== Lipid changes in superior parietal white matter of human frontotemporal dementia with GRN mutations versus controls ==

Postmortem superior parietal white matter from people with frontotemporal dementia caused by heterozygous GRN mutations was compared with that of age-matched, neurologically normal donors. The parietal lobe is less affected than the frontal lobe in this disease. GRN encodes progranulin, a regulator of lysosomal function in microglia, and cholesteryl esters accumulate in phagocytes that digest myelin.

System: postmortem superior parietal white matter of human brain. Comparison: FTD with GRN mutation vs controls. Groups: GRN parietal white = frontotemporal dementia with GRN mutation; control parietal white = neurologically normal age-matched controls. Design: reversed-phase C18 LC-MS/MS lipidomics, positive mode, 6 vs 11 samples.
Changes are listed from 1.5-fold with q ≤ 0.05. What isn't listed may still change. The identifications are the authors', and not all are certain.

Of 494 compounds tested, 1 was higher and none lower in “GRN parietal white” than in “control parietal white”.

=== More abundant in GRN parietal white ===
CE 20:1  130-fold, 6/6 agree

The lipid detected as higher in the GRN cases is the cholesteryl ester CE 20:1. It is close to or below the detection limit in most control samples, so the size of the fold change is very imprecise.